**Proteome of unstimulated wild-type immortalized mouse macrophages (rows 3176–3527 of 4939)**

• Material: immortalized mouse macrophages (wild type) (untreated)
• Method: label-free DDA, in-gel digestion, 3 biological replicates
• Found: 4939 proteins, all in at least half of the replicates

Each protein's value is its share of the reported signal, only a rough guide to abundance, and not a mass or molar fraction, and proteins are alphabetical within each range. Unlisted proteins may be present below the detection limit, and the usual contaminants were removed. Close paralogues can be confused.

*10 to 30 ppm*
• Abcb6
• Abcd1
• Abhd16a
• Abi3
• Abl2
• Abt1
• Acap2
• Acod1
• Afg1l
• Akap1
• Akr1b7
• Aldh1b1
• Amfr
• Ankle2
• Apobec1
• Arf5
• Arhgef6
• Armc8
• Arnt
• Asf1b
• Ash2l
• Atg2b
• Atp5if1
• Atp5pf
• Aurka
• Babam1
• Becn1
• Blnk
• Bpnt2
• Brat1
• Brd2
• Brd4
• Bub1
• Ccdc124
• Ccnk
• Ccnt1
• Cd36
• Cd86
• Cdc40
• Cdca8
• Cdkn2aip
• Cept1
• Cfap20
• Chaf1a
• Champ1
• Chd1
• Chmp2b
• Ciao1
• Ciao2a
• Clasp1
• Cmss1
• Cnrip1
• Cog4
• Cog6
• Cog8
• Commd4
• Coq9
• Cpped1
• Crat
• Ctsh
• Czib
• Dctn4
• Dcun1d1
• Ddt
• Ddx55
• Dennd4c
• Dgcr8
• Dnmt3a
• Dph6
• Dpp9
• Drap1
• Dtd1
• Ecd
• Ech1
• Efemp1
• Engase
• Exoc1
• Exoc3
• Exoc8
• Extl2
• Eya3
• Ezh2
• Fhl3
• Fnbp1l
• Galnt2
• Gatd3
• Gcdh
• Ghitm
• Gins2
• Gnpnat1
• Golga2
• Golph3
• Gpx1
• Gvin1
• Hars2
• Haus4
• Hax1
• Hbs1l
• Hdhd5
• Heatr6
• Helb
• Hint2
• Hmga1
• Hmgn5
• Hs2st1
• Htt
• Igsf6
• Impact
• Incenp
• Ints10
• Ints8
• Irgm1
• Isy1
• Itch
• Itgb5
• Iws1
• Kif3a
• Knop1
• Kpna1
• Kri1
• Lamc1
• Leo1
• Letmd1
• Lin7c
• Lpcat2
• Lrch4
• Lrrc25
• LRWD1
• Mad1l1
• Man1a2
• Map4k5
• Marchf5
• Marcks
• Mark2
• Mettl1
• Mgat2
• Mgmt
• Mien1
• Mindy3
• Mnat1
• Mob2
• Mrpl16
• Mrpl18
• Mrpl55
• Mrps21
• Mrrf
• Mtmr6
• Mtor
• Myo9b
• Naa30
• Naa40
• Nadk2
• Ncbp3
• Ncor1
• Ndufa7
• Ndufaf4
• Ndufb6
• Nelfa
• Nfkb2
• Nfyc
• Nme4
• Npc1
• Nrde2
• Nrf1
• Nsun5
• Ogfod3
• Orc4
• Osbpl9
• Ostc
• Otud4
• Oxa1l
• Pafah1b3
• Paip1
• Paox
• Patl1
• Pcid2
• Pcm1
• Pde2a
• Pdia5
• Pigk
• Pik3cg
• Pik3r4
• Pikfyve
• Pithd1
• Pld3
• Plekha1
• Plgrkt
• Pml
• Pogz
• Pole3
• Polr2g
• Ppp4r3b
• Prc1
• Psmd10
• Ptpre
• Pts
• Pus10
• Pym1
• Qtrt1
• Rab35
• Rab3il1
• Rab4b
• Rab5b
• Rabggtb
• Rad51
• Rbm10
• Rbm34
• Rer1
• Rida
• Rigi
• Rilpl2
• Riok2
• Ripk3
• Rlim
• Rnf2
• Rnf31
• Rp2
• Rpp25l
• Rprd2
• Rps6ka4
• Rptor
• Rrn3
• Rsbn1
• Rtf2
• Rwdd4
• Rxrb
• S100a11
• Saal1
• Sap30bp
• Sash3
• Scamp2
• Scrn2
• Sec24a
• Sec62
• Selenot
• Sephs2
• Septin6
• Setdb1
• Sipa1
• Slc16a10
• Slc25a20
• Slc35b2
• Slc39a7
• Slfn9
• Smarcb1
• Smg8
• Snf8
• Snrpc
• Snx29
• Spag7
• Spdl1
• Srek1
• Stag1
• Stap1
• Strada
• Strn3
• Strn4
• Synj2bp
• Sypl1
• Tacc3
• Taf5l
• Tbxas1
• Telo2
• Tfam
• Tfe3
• Timm21
• Timm8a1
• Tmed1
• Tmem126a
• Tmem167a
• Tmem87a
• Tnfaip8
• Tnpo2
• Tp53rkb
• Traf1
• Trappc11
• Trir
• Trmt5
• Trrap
• Ttc4
• Tti2
• Ttk
• Uap1
• Uba5
• Ube2a
• Ubl7
• Uck1
• Urm1
• Vma12
• Vps26c
• Vps28
• Vrk2
• Vrk3
• Wdr4
• Wdr73
• Wiz
• Xxylt1
• Yy1
• Znf598
• Znfx1
• Zng1
• Zranb2

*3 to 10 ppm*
• Arfgef1
• Aspscr1
• Dtx3l
• Endog
• Exoc5
• Fam91a1
• Fxr2
• Gabarap
• H1-0
• Icam1
• Kdm3b
• Llph
• Map7d1
• Med1
• Med17
• Mknk1
• Mtnd5
• Nanp
• Nbn
• Nt5dc3
• Nudt2
• Ovca2
• Pgpep1
• Poglut2
• Ppil3
• Ppip5k2
• Prorsd1
• Psmb9
• Ptcd1
• Ptdss1
• Rnf20
• Rras
• Scarb2
• Sec23a
• Shc1
• Smg9
• Snrnp27
• Spryd7
• Stambp
• Tbl1xr1
• Tefm
• Terf2ip
• Tex264
• Tmem205
• Trim27
• Ube2h
• Ubl5
• Wdr26
• Znf638
• Zyg11b